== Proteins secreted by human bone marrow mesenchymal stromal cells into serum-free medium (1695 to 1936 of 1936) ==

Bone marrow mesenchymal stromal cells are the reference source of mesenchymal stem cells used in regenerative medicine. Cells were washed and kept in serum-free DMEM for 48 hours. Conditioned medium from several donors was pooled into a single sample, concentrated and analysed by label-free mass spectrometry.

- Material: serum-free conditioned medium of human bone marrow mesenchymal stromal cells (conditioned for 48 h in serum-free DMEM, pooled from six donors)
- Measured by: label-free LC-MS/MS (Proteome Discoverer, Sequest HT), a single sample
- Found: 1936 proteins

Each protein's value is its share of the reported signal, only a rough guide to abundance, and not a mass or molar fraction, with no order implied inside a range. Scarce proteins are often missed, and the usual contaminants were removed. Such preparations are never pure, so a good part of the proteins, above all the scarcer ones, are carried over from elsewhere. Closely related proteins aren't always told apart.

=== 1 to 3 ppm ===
DCC-interacting protein 13-alpha (APPL1); Histone-arginine methyltransferase CARM1 (CARM1); Cyclin-dependent kinase 6 (CDK6); Cytoskeleton-associated protein 5 (CKAP5); Alpha-internexin (INA); Alpha-N-acetylglucosaminidase (NAGLU); Pleckstrin homology-like domain family B member 1 (PHLDB1); Switch-associated protein 70 (SWAP70); Transforming acidic coiled-coil-containing protein 1 (TACC1); Protein-tyrosine sulfotransferase 1 (TPST1).

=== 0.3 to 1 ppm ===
3-ketoacyl-CoA thiolase, peroxisomal (ACAA1); Apoptotic chromatin condensation inducer in the nucleus (ACIN1); Lysosomal acid phosphatase (ACP2); Protein argonaute-1 (AGO1); A-kinase anchor protein 8-like (AKAP8L); AP-1 complex subunit gamma-1 (AP1G1); AP-3 complex subunit beta-1 (AP3B1); AP-3 complex subunit delta-1 (AP3D1); PRA1 family protein 3 (ARL6IP5); Acid ceramidase (ASAH1); UDP-GalNAc:beta-1,3-N-acetylgalactosaminyltransferase 1 (B3GALNT1); Branched-chain-amino-acid aminotransferase, mitochondrial (BCAT2); Myc box-dependent-interacting protein 1 (BIN1); Calcium/calmodulin-dependent protein kinase type II subunit delta (CAMK2D); Calcyphosin (CAPS); E3 ubiquitin-protein ligase CBL (CBL); Carbonyl reductase [NADPH] 3 (CBR3); Chromobox protein homolog 5 (CBX5); Cell division cycle and apoptosis regulator protein 1 (CCAR1); Coiled-coil domain-containing protein 50 (CCDC50); Complement decay-accelerating factor (CD55); Cell surface hyaluronidase CEMIP2 (CEMIP2).
Chordin-like protein 1 (CHRDL1); COP9 signalosome complex subunit 8 (COPS8); Coatomer subunit zeta-1 (COPZ1); Coatomer subunit zeta-2 (COPZ2); Carboxypeptidase D (CPD); Quinone oxidoreductase-like protein 1 (CRYZL1); Cold shock domain-containing protein E1 (CSDE1); Cleavage stimulation factor subunit 2 (CSTF2); CTP synthase 1 (CTPS1); NADH-cytochrome b5 reductase 2 (CYB5R2); Disabled homolog 2 (DAB2); Dynactin subunit 4 (DCTN4); DCN1-like protein 1 (DCUN1D1); DNA damage-binding protein 2 (DDB2); DDRGK domain-containing protein 1 (DDRGK1); Probable ATP-dependent RNA helicase DDX23 (DDX23); ATP-dependent RNA helicase DDX42 (DDX42); Protein diaphanous homolog 1 (DIAPH1); DnaJ homolog subfamily A member 1 (DNAJA1); DnaJ homolog subfamily C member 10 (DNAJC10); DnaJ homolog subfamily C member 9 (DNAJC9); Dynamin-1-like protein (DNM1L).
Segment polarity protein dishevelled homolog DVL-2 (DVL2); Endothelin-converting enzyme 1 (ECE1); EF-hand calcium-binding domain-containing protein 14 (EFCAB14); Ephrin-B2 (EFNB2); 116 kDa U5 small nuclear ribonucleoprotein component (EFTUD2); EH domain-binding protein 1 (EHBP1); Eukaryotic translation initiation factor 3 subunit E (EIF3E); Eukaryotic translation initiation factor 3 subunit K (EIF3K); Eukaryotic translation initiation factor 4 gamma 2 (EIF4G2); Eukaryotic translation initiation factor 4 gamma 3 (EIF4G3); Band 4.1-like protein 3 (EPB41L3); FAS-associated factor 1 (FAF1); Protein FAM50A (FAM50A); Phenylalanine--tRNA ligase beta subunit (FARSB); Fibroblast growth factor receptor 1 (FGFR1); Extracellular matrix organizing protein FRAS1 (FRAS1); Alpha-ketoglutarate-dependent dioxygenase FTO (FTO); Ras GTPase-activating protein-binding protein 2 (G3BP2); Galactose-3-O-sulfotransferase 4 (GAL3ST4); Galactocerebrosidase (GALC); Lysosomal acid glucosylceramidase (GBA1); ATPase GET3 (GET3).
Glutamine--fructose-6-phosphate aminotransferase [isomerizing] 1 (GFPT1); ARF GTPase-activating protein GIT1 (GIT1); ARF GTPase-activating protein GIT2 (GIT2); Glia maturation factor gamma (GMFG); GMP synthase [glutamine-hydrolyzing] (GMPS); Guanine nucleotide-binding protein G(I)/G(S)/G(T) subunit beta-2 (GNB2); Glucosamine-6-phosphate deaminase 2 (GNPDA2); Glucosamine 6-phosphate N-acetyltransferase (GNPNAT1); Golgin subfamily B member 1 (GOLGB1); Transmembrane glycoprotein NMB (GPNMB); Glyoxylate reductase/hydroxypyruvate reductase (GRHPR); Glutathione S-transferase Mu 2 (GSTM2); Glutathione S-transferase Mu 3 (GSTM3); General transcription factor IIF subunit 2 (GTF2F2); Histone H2A type 2-B (H2AC21); Factor VII-activating protease (HABP2); Histone deacetylase 2 (HDAC2); 3-hydroxyisobutyryl-CoA hydrolase, mitochondrial (HIBCH); Adenosine 5'-monophosphoramidase HINT2 (HINT2); Heterogeneous nuclear ribonucleoprotein A0 (HNRNPA0); Interferon-induced 35 kDa protein (IFI35); Interleukin enhancer-binding factor 2 (ILF2).
MICOS complex subunit MIC60 (IMMT); Inverted formin-2 (INF2); Inositol polyphosphate 1-phosphatase (INPP1); Importin-7 (IPO7); Importin-9 (IPO9); Integrin alpha-3 (ITGA3); Sickle tail protein homolog (KIAA1217); KIF-binding protein (KIFBP); Kinesin light chain 1 (KLC1); Importin subunit alpha-3 (KPNA4); Laminin subunit alpha-3 (LAMA3); Ragulator complex protein LAMTOR3 (LAMTOR3); Lysosomal acid lipase/cholesteryl ester hydrolase (LIPA); Leiomodin-1 (LMOD1); Leucine-rich repeat-containing protein 47 (LRRC47); Protein LSM14 homolog A (LSM14A); Mannosyl-oligosaccharide 1,2-alpha-mannosidase IC (MAN1C1); Mitogen-activated protein kinase kinase kinase 20 (MAP3K20); Matrin-3 (MATR3); Muscleblind-like protein 2 (MBNL2); Malignant T-cell-amplified sequence 1 (MCTS1); DBH-like monooxygenase protein 1 (MOXD1).
Metastasis-associated protein MTA2 (MTA2); C-1-tetrahydrofolate synthase, cytoplasmic (MTHFD1); Unconventional myosin-Ic (MYO1C); Alpha-soluble NSF attachment protein (NAPA); NAD(P)H-hydrate epimerase (NAXE); Omega-amidase NIT2 (NIT2); Glycylpeptide N-tetradecanoyltransferase 1 (NMT1); Nicotinamide N-methyltransferase (NNMT); Neurexin-3-beta (NRXN3); Ornithine aminotransferase, mitochondrial (OAT); Mimecan (OGN); Optineurin (OPTN); Osteoclast-stimulating factor 1 (OSTF1); Esterase OVCA2 (OVCA2); Prolyl 3-hydroxylase 3 (P3H3); Endoplasmic reticulum protein SC65 (P3H4); Alpha-parvin (PARVA); Pericentriolar material 1 protein (PCM1); Platelet-derived growth factor C (PDGFC); Peroxisomal biogenesis factor 19 (PEX19); Glycerol-3-phosphate phosphatase (PGP); Plexin-A3 (PLXNA3).
Protein O-glucosyltransferase 2 (POGLUT2); DNA-directed RNA polymerase II subunit RPB4 (POLR2D); Phosphopantothenate--cysteine ligase (PPCS); Protein phosphatase 1 regulatory subunit 14A (PPP1R14A); Serine/threonine-protein phosphatase 6 catalytic subunit (PPP6C); Peptidylprolyl isomerase domain and WD repeat-containing protein 1 (PPWD1); Prolyl endopeptidase (PREP); cAMP-dependent protein kinase type II-alpha regulatory subunit (PRKAR2A); Proteasome subunit beta type-9 (PSMB9); 26S proteasome non-ATPase regulatory subunit 13 (PSMD13); Proteasome assembly chaperone 3 (PSMG3); Transcriptional activator protein Pur-alpha (PURA); Transcriptional regulator protein Pur-beta (PURB); Paxillin (PXN); Dihydropteridine reductase (QDPR); Ras-related protein Rab-2A (RAB2A); Ras-related protein Rab-2B (RAB2B); Ras-related protein Rab-7a (RAB7A); Ran-binding protein 3 (RANBP3); Replication protein A 70 kDa DNA-binding subunit (RPA1); Large ribosomal subunit protein eL15 (RPL15); Large ribosomal subunit protein eL20 (RPL18A).
Large ribosomal subunit protein uL24 (RPL26); Large ribosomal subunit protein uL15 (RPL27A); Large ribosomal subunit protein eL38 (RPL38); Small ribosomal subunit protein uS15 (RPS13); Protein transport protein Sec24D (SEC24D); Semaphorin-3A (SEMA3A); Septin-8 (SEPTIN8); Histone-lysine N-methyltransferase SETD7 (SETD7); Splicing factor 3A subunit 2 (SF3A2); Splicing factor 3B subunit 4 (SF3B4); Endophilin-A2 (SH3GL1); Serine hydroxymethyltransferase, mitochondrial (SHMT2); STE20-like serine/threonine-protein kinase (SLK); Mothers against decapentaplegic homolog 4 (SMAD4); SWI/SNF-related matrix-associated actin-dependent regulator of chromatin subfamily E member 1 (SMARCE1); Synaptosomal-associated protein 23 (SNAP23); U2 small nuclear ribonucleoprotein B'' (SNRPB2); Sorbin and SH3 domain-containing protein 2 (SORBS2); C-Jun-amino-terminal kinase-interacting protein 4 (SPAG9); Signal recognition particle subunit SRP54 (SRP54); Deoxyribonuclease TATDN1 (TATDN1); Transferrin receptor protein 1 (TFRC).
Transforming growth factor beta-1-induced transcript 1 protein (TGFB1I1); THUMP domain-containing protein 1 (THUMPD1); Fructose-2,6-bisphosphatase TIGAR (TIGAR); Tubulointerstitial nephritis antigen-like (TINAGL1); Tight junction protein 1 (TJP1); Triokinase/FMN cyclase (TKFC); Trophoblast glycoprotein (TPBG); Heat shock protein 75 kDa, mitochondrial (TRAP1); Thioredoxin reductase 2, mitochondrial (TXNRD2); Thymidine phosphorylase (TYMP); Ubiquilin-4 (UBQLN4); Vacuolar protein sorting-associated protein 33A (VPS33A); WD repeat-containing protein 26 (WDR26); Zinc finger protein-like 1 (ZFPL1); Zinc finger RNA-binding protein (ZFR); Zinc finger Ran-binding domain-containing protein 2 (ZRANB2).

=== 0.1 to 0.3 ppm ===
Amphiphysin (AMPH); Angiopoietin-related protein 6 (ANGPTL6); Tether containing UBX domain for GLUT4 (ASPSCR1); Flavin reductase (NADPH) (BLVRB); Protein C10 (C12orf57); Multifunctional protein CAD (CAD); Copine-3 (CPNE3); Casein kinase II subunit alpha (CSNK2A1); Cullin-4A (CUL4A); DAZ-associated protein 1 (DAZAP1); EH domain-binding protein 1-like protein 1 (EHBP1L1); Eukaryotic translation initiation factor 2 subunit 2 (EIF2S2); Pre-mRNA 3'-end-processing factor FIP1 (FIP1L1); Protein flightless-1 homolog (FLII); Fragile X messenger ribonucleoprotein 1 (FMR1); E3 ubiquitin-protein ligase KCMF1 (KCMF1); Importin subunit alpha-7 (KPNA6); KRT7 protein (KRT7); ATP-dependent 6-phosphofructokinase, liver type (PFKL); Serine/threonine-protein phosphatase 4 regulatory subunit 1 (PPP4R1); Lysosomal thioesterase PPT2 (PPT2); Phosphoribosyl pyrophosphate synthase-associated protein 2 (PRPSAP2); RNA binding motif protein, X-linked-like-1 (RBMXL1); SEC23-interacting protein (SEC23IP); Sorting nexin-6 (SNX6); Protein tweety homolog 3 (TTYH3); Uveal autoantigen with coiled-coil domains and ankyrin repeats (UACA); Ubiquitin-protein ligase E3A (UBE3A); Vacuolar protein sorting-associated protein 37C (VPS37C); WASH complex subunit 2C (WASHC2C).
Xyloside xylosyltransferase 1 (XXYLT1).

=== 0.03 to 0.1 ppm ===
Palmitoyl-protein thioesterase ABHD10, mitochondrial (ABHD10); Aldehyde dehydrogenase family 16 member A1 (ALDH16A1); Chondroitin sulfate N-acetylgalactosaminyltransferase 1 (CSGALNACT1); Integrin alpha-6 (ITGA6); Structural maintenance of chromosomes protein 1A (SMC1A); Structural maintenance of chromosomes protein 3 (SMC3).

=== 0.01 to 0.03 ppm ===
EH domain-containing protein 4 (EHD4); Epidermal growth factor receptor kinase substrate 8 (EPS8); Plastin-1 (PLS1).